## Conserved oligomeric Golgi complex subunit 5 (Cog5), Mus musculus

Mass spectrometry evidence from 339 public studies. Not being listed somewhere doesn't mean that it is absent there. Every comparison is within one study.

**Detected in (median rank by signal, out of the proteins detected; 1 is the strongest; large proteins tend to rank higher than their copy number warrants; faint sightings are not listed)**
- cardiac outflow tract	#510 of 6200 (1 study)
- cortical GFP-negative cells	#480 of 3200 (1 study)
- round spermatids	#1200 of 6100 (2 studies, 1100 to 1200)
- Th17 cells	#1500 of 6000 (1 study)
- proximal colon	#1500 of 5900 (1 study)
- late 1-cell embryo	#1500 of 5200 (2 studies, 1300 to 1700)
- late 2-cell embryo	#1500 of 5200 (2 studies, 1300 to 1700)
- MIN6 cells	#1600 of 5600 (2 studies, 1500 to 1700)
- lung fibroblasts	#1800 of 7100 (1 study)
- MII oocytes	#1600 of 5200 (2 studies, 1400 to 1700)
- sublingual gland	#1400 of 3900 (1 study)
- pancreatic islets	#1900 of 7200 (4 studies, 1300 to 2800)
- distal colon	#1700 of 6000 (1 study)
- submandibular gland	#1400 of 3900 (1 study)
- B16 cells	#1800 of 5600 (1 study)
- testis	#1900 of 5500 (8 studies, middle half 1400 to 2500)
- BV-2 cells	#2200 of 7100 (2 studies, 1400 to 2900)
- glomeruli	#2500 of 9700 (1 study)
- glomerulus	#2200 of 7200 (2 studies, 1800 to 2600)
- spermatocytes	#2200 of 7000 (1 study)
- visceral adipose tissue	#2400 of 8700 (1 study)
- lacrimal gland	#1000 of 1500 (1 study)
- subcutaneous adipose tissue	#2500 of 8700 (1 study)
- primary neurons	#2600 of 9200 (1 study)
- ileum	#2100 of 6100 (1 study)
- preosteoclasts	#2000 of 5600 (1 study)
- MH22a cells	#2200 of 6300 (1 study)
- heart left ventricle	#2000 of 5100 (2 studies, 1800 to 2100)
- embryo head	#2400 of 7400 (1 study)
- fibroblasts	#2500 of 7900 (1 study)
- AML cells	#2100 of 5600 (1 study)
- intestinal epithelial cells	#2400 of 7300 (1 study)
- CGR8 cells	#2200 of 6000 (1 study)
- full-grown oocytes	#1700 of 3800 (2 studies, 1500 to 2000)
- colon epithelial cells	#2300 of 6800 (3 studies, 2200 to 2600)
- dorsal root ganglion	#2500 of 7900 (3 studies, 2500 to 2900)
- forebrain excitatory neurons	#2000 of 4700 (1 study)
- bone marrow-derived macrophages	#2300 of 6200 (8 studies, middle half 2100 to 2700)
- colon	#2500 of 7500 (5 studies, 1900 to 3400)
- mini-oocytes	#2300 of 6000 (1 study)
- blood progenitor cells	#2700 of 8300 (1 study)
- blastocyst	#2100 of 5100 (2 studies, 2000 to 2300)
- BMA3.1A7 cells	#2200 of 5500 (1 study)
- Paneth cells (Mus musculus with Salmonella enterica)	#2000 of 4600 (1 study)
- pancreas	#2600 of 7400 (2 studies, 2300 to 2900)
- spermatogonia	#2600 of 7300 (1 study)
- tenocytes	#2400 of 6200 (1 study)
- B16-F10 cells	#2700 of 7400 (1 study)
- hepatoma cells	#3000 of 8600 (1 study)
- activated B cells	#2800 of 7800 (2 studies, 2800 to 2900)
- bEnd.3 cells	#2300 of 5300 (2 studies, 2300 to 2400)
- lung tumor	#2400 of 5500 (1 study)
- MutuDC cells	#2600 of 6400 (1 study)
- Paneth cells	#2200 of 4600 (1 study)
- cytotoxic T cells	#2600 of 6600 (5 studies, 2500 to 3200)
- NSC-34 cells	#2600 of 6300 (1 study)
- podocytes	#2800 of 7400 (1 study)
- paw skin	#2700 of 6900 (2 studies, 2400 to 3100)
- midbrain	#2300 of 5100 (1 study)
- ML-1 cells	#2800 of 7000 (1 study)
- activated CD4+ T cells	#2300 of 4800 (1 study)
- thoracic aorta	#3000 of 7900 (1 study)
- colon (Mus musculus with Citrobacter rodentium)	#2300 of 4700 (1 study)
- Hoxb8-derived macrophages	#2400 of 5100 (2 studies, 2000 to 2800)
- osteoclasts	#2000 of 3400 (1 study)
- calvarial osteoblasts	#2300 of 4800 (1 study)
- mIMCD3 cells	#2500 of 5400 (1 study)
- LLC cells	#2500 of 5500 (1 study)
- lymph node T cells	#2800 of 7000 (1 study)
- forebrain	#3000 of 7600 (1 study)
- IMG microglial cells	#3000 of 7700 (2 studies, 2200 to 3800)
- sperm	#2200 of 4200 (1 study)
- striatum	#3000 of 7800 (3 studies, 2400 to 5100)
- anterior presomitic mesoderm	#3000 of 7500 (1 study)
- leukemia stem cells	#2700 of 6100 (2 studies, 1800 to 3600)
- muscle stem cells	#2700 of 5900 (2 studies, 1100 to 4300)
- kidney glomerulus	#3300 of 8800 (1 study)
- spinal cord macrophages	#3200 of 8400 (1 study)
- B cells	#2900 of 6800 (2 studies, 1900 to 4000)
- N9 microglia	#2800 of 6300 (1 study)
- embryo	#2600 of 5400 (2 studies, 2500 to 2700)
- Th2 cells	#3000 of 7200 (2 studies, 2300 to 3700)
- hepatocytes	#3000 of 7100 (2 studies, 2700 to 3400)
- cortical astrocytes	#2900 of 6500 (1 study)
- cortical neurons (Mus musculus with West Nile virus)	#2500 of 4800 (1 study)
- pericytes	#2600 of 5000 (1 study)
- liver endothelial cells	#2300 of 4100 (1 study)
- immortalized bone marrow-derived macrophages	#2700 of 5400 (2 studies, 2500 to 2900)
- pancreatic cancer organoids	#2600 of 5100 (1 study)
- head	#2800 of 5800 (1 study)
- somites	#3200 of 7500 (1 study)
- cortex	#3000 of 6700 (1 study)
- macrophages	#2800 of 5500 (2 studies, 2700 to 2800)
- posterior presomitic mesoderm	#3200 of 7400 (1 study)
- oocytes	#2300 of 3700 (3 studies, 1600 to 2500)
- brain endothelial cells	#3200 of 7200 (1 study)
- embryonic fibroblasts	#3100 of 6800 (14 studies, middle half 2800 to 3700)
- neocortex	#2700 of 5100 (1 study)
- sciatic nerve	#3100 of 6700 (4 studies, 1900 to 3800)
- gastric epithelial cells	#2500 of 4400 (1 study)
- CD8+ T cells	#3100 of 6800 (9 studies, middle half 2700 to 3800)
- mast cells	#3100 of 6600 (1 study)
- J774A.1 cells	#2900 of 5900 (1 study)
- cultured microglia	#3200 of 7000 (1 study)
- nucleus pulposus	#2500 of 4300 (1 study)
- peritoneal mast cells	#2600 of 4700 (1 study)
- RAW264.7 cells	#2900 of 5700 (2 studies, 2400 to 3400)
- fetal liver HSPCs	#2400 of 3800 (1 study)
- cardiomyocytes	#3000 of 5800 (2 studies, 2700 to 3200)
- back skin	#2300 of 3600 (1 study)
- thymus	#3500 of 7900 (2 studies, 3200 to 3800)
- right atrium	#2900 of 5500 (2 studies, 2700 to 3200)
- CD4+ T cells	#3300 of 7100 (7 studies, 3200 to 4400)
- left atrium	#2900 of 5300 (2 studies, 2700 to 3000)
- Ba/F3 cells	#2900 of 5300 (2 studies, 2600 to 3200)
- bone marrow	#3100 of 6200 (3 studies, 420 to 3700)
- brown adipose tissue	#3200 of 6600 (2 studies, 2900 to 3500)
- stomach	#3500 of 7700 (3 studies, 2400 to 3500)
- pancreatic epithelial cells	#2900 of 5400 (1 study)
- retina	#3300 of 6700 (4 studies, 1800 to 5000)
- embryonic stem cells	#3000 of 5700 (16 studies, middle half 2700 to 3300)
- T cells	#3300 of 6800 (2 studies, 3100 to 3500)
- heart	#3100 of 5900 (6 studies, 2100 to 3900)
- E0771 cells	#3100 of 6000 (1 study)
- prefrontal cortex	#3200 of 6200 (1 study)
- gonadal white adipocytes	#3600 of 7600 (1 study)
- hippocampal neurons	#3500 of 7300 (2 studies, 3200 to 3800)
- large intestine	#3500 of 7300 (1 study)
- skin fibroblasts	#3000 of 5400 (1 study)
- C2C12 cells	#3200 of 6100 (2 studies, 2800 to 3600)
- peritoneal macrophages	#3400 of 6800 (1 study)
- NIH-3T3 cells	#3400 of 6800 (2 studies, 2900 to 3900)
- intestine	#3700 of 7800 (2 studies, 3200 to 4200)
- kidney tubules	#3200 of 6100 (2 studies, 3100 to 3400)
- colon epithelium (Mus musculus with Citrobacter rodentium)	#3300 of 6300 (1 study)
- cortical neurons	#3200 of 5800 (6 studies, 2200 to 3900)
- spleen	#3700 of 7800 (8 studies, middle half 3300 to 3900)
- liver sinusoidal endothelial cells	#3400 of 6500 (1 study)
- spinal cord stem cell cultures	#3000 of 4900 (1 study)
- induced regulatory T cells	#2600 of 3800 (1 study)
- kidney	#3400 of 6400 (10 studies, middle half 3200 to 3600)
- liver	#3300 of 5900 (39 studies, middle half 3100 to 3500)
- bone marrow inflammatory monocytes	#3500 of 6700 (1 study)
- natural killer cells	#2900 of 4600 (2 studies, 2700 to 3000)
- lung	#3500 of 6600 (11 studies, middle half 3000 to 3700)
- small intestine	#3600 of 6900 (1 study)
- hippocampus	#3600 of 6800 (7 studies, 1500 to 4900)
- AML12 cells	#2800 of 4100 (3 studies, 2200 to 3100)
- LM3 cells	#3300 of 5800 (1 study)
- embryonic cerebral cortex	#3400 of 6200 (2 studies, 3300 to 3500)
- left ventricle	#3100 of 4900 (4 studies, 2800 to 3400)
- gastruloids	#3100 of 5000 (1 study)
- primary myoblasts	#3400 of 6000 (1 study)
- MEF cells	#3200 of 5100 (1 study)
- right ventricle	#3100 of 4900 (3 studies, 2900 to 3200)
- bone marrow monocytes	#2800 of 4100 (1 study)
- pluripotent stem cells	#3700 of 7000 (1 study)
- γδT17 cells	#3500 of 6100 (1 study)
- immortalized macrophages	#3200 of 4900 (1 study)
- iKras PDAC cells	#3200 of 5100 (1 study)
- peritoneal exudate cells	#3100 of 4700 (1 study)
- ovary	#3800 of 6900 (2 studies, 2900 to 4700)
- Hoxb8 progenitor cells	#3200 of 4800 (1 study)
- brain	#3800 of 6900 (15 studies, middle half 3400 to 4200)
- epididymal white adipose tissue	#3800 of 6700 (2 studies, 3600 to 4000)
- spleen B cells	#3600 of 5900 (2 studies, 3500 to 3600)
- soleus muscle	#3300 of 5000 (2 studies, 3000 to 3600)
- aorta	#3200 of 4800 (1 study)
- thalamus	#4400 of 8800 (1 study)
- subcutaneous white adipose tissue	#3900 of 6900 (2 studies, 3400 to 4300)
- Neuro-2a cells	#4000 of 7200 (2 studies, 4000 to 4100)
- microglia	#4000 of 7200 (4 studies, 3500 to 6400)
- cancer-associated fibroblasts	#3600 of 5500 (1 study)
- hematopoietic progenitor cells	#3900 of 6600 (1 study)
- small intestine epithelium	#3400 of 4900 (1 study)
- spinal cord neural stem cells	#3600 of 5400 (1 study)
- adipose tissue	#4100 of 6500 (1 study)
- gonadal adipose tissue	#4100 of 6400 (1 study)
- cerebral cortex	#4400 of 7000 (3 studies, 4000 to 4400)
- skeletal muscle	#4600 of 7500 (2 studies, 4200 to 4900)
- splenic red pulp macrophages	#4300 of 6400 (1 study)
- cerebellum	#4300 of 6600 (3 studies, 2900 to 4400)
- femur	#4300 of 6200 (1 study)
- diaphragm	#4300 of 6100 (1 study)
- Hepa 1-6 cells	#4800 of 7800 (1 study)
- pancreatic cancer cells	#4900 of 7100 (1 study)

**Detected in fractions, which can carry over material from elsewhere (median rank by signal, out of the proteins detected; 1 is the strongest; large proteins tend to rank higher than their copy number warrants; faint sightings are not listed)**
- lung, extracellular vesicles	#380 of 3600 (1 study)
- retina, membranes	#790 of 4200 (1 study)
- brain endothelial cells, extracellular vesicles	#1300 of 4900 (1 study)
- bone marrow, membranes	#2100 of 8900 (1 study)
- bone marrow, cytoplasm	#2100 of 7300 (1 study)

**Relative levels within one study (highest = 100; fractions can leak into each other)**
- BV-2 cells 100, cultured microglia 66, microglia 39
- dorsal root ganglion 100, paw skin 73, sciatic nerve 52, dorsal spinal cord 35
- fractions of neural stem cells: cytosol 100, whole 75, nucleus 20

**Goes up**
- LPS + IL-4 stimulation vs naive — primary B cells from mouse lymph nodes, activated in culture — 2.6× (n=3)
- activated vs naive — primary B cells from mouse lymph nodes — 1.5× (n=3)
- anti-CD40 (40 h) vs naive — B cells purified from lymph nodes of adult C57BL/6 mice — 1.6× (n=3)
- anti-CD40 + IL-4 (40 h) vs naive — B cells purified from lymph nodes of adult C57BL/6 mice — 2.1× (n=3)
- anti-IgM (40 h) vs naive — B cells purified from lymph nodes of adult C57BL/6 mice — 1.9× (n=3)
- anti-IgM + anti-CD40 (40 h) vs naive — B cells purified from lymph nodes of adult C57BL/6 mice — 2× (n=3); this study has 2 more such comparisons
- medium from Atg7 knockout adipocytes vs medium from wild type adipocytes, both on high-fat diet — medium conditioned for 24 h by gonadal white adipose tissue adipocytes from high-fat-diet-fed mice — 1.6× (n=4)
- advanced NASH (fibrotic) vs normal — liver of mice — 1.7× (n=8)
- hepatocyte-specific Atg7 knockout vs control — cytoplasmic fraction of livers from 3-month-old C57BL/6 mice — 2.2×
- APP NL-G-F knock-in vs wild type, 12 months old — CD11b-positive microglia isolated from cerebrum of mice — 1.8× (n=3)
- high-fat diet in low responders vs control diet — subcutaneous white adipose tissue of adult male C57BL/6 mice — 1.5× (n=5)

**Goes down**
- wild-type C. rodentium-attached cells (6 dpi) vs uninfected — EpCAM+ colonic epithelial cells sorted from distal colon of C57BL/6 mice — 1.5× (n=3)
- CRM12 C. rodentium-attached cells (6 dpi) vs uninfected — EpCAM+ colonic epithelial cells sorted from distal colon of C57BL/6 mice — 1.6× (n=3)
- epiblast-like stem cells (72 h) vs 2iL ground state — mouse E14Tg2a embryonic stem cells — 1.8× (n=3)
- 2iL to serum/LIF for 1 day vs 2iL — mouse E14Tg2a embryonic stem cells — 1.6× (n=3)
- 2iL to serum/LIF for 3 days vs 2iL — mouse E14Tg2a embryonic stem cells — 1.6× (n=3)
- epiblast-like cells (48 h differentiation) vs naive embryonic stem cells, both wild type — epiblast-like cells differentiated for 48 h from mouse J1 embryonic stem cells vs naive mouse J1 embryonic stem cells cultured in 2i/LIF — 2.5× (n=3)
- Pam3CSK4 priming then transfected Kdo2-lipid A vs untreated — immortalized bone-marrow-derived macrophages from mice — 1.8× (n=3)
- 30% caloric restriction vs ad libitum feeding, both with vehicle — kidney of adult male C57Bl6 mice — quantified only in ad libitum (n=5)
- osmotic stress (sucrose 450 mosm/L, 24 h) vs control medium, both mock transfected — mouse embryonic fibroblast (MEF) cells — 1.7× (n=5)
- postnatal day 5 vs day 2 — oocytes isolated from mouse ovaries — 1.8× (n=6)

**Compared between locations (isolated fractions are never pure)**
- GFP-positive interneurons vs GFP-negative cells, both from sham mice — Mus musculus — 1.8× higher (n=6)
- dorsal spinal cord vs dorsal root ganglia — Mus musculus — 2.8× lower (n=6)
- kidney vs liver, ZT4 — Mus musculus nuclear extract — 1.5× lower (n=3)
- nucleus vs whole cell input — mouse neural stem cells — 3.8× lower (n=4)
- nucleus vs cytosol — mouse neural stem cells — 5.1× lower (n=4)

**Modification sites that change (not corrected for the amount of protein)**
- S166 phosphorylation (Q8C0L8): insulin (100 nM, 10 min) vs no insulin, in dexamethasone-treated cells — mouse 3T3-L1 adipocytes differentiated in culture — 1.9× higher (n=4)
- S166 phosphorylation (Q8C0L8): dexamethasone vs untreated, both insulin-stimulated — mouse 3T3-L1 adipocytes differentiated in culture — 2.1× higher (n=4)
- S166 phosphorylation (Q8C0L8): JAK2 V617F vs wild-type JAK2, both untreated — mouse Ba/F3 pro-B cells expressing JAK2 — 2× higher (n=4)
- S166 phosphorylation (Q8C0L8): Ybx1 shRNA knockdown vs non-targeting shRNA — mouse Ba/F3 pro-B cells expressing JAK2 V617F — 2× higher (n=4)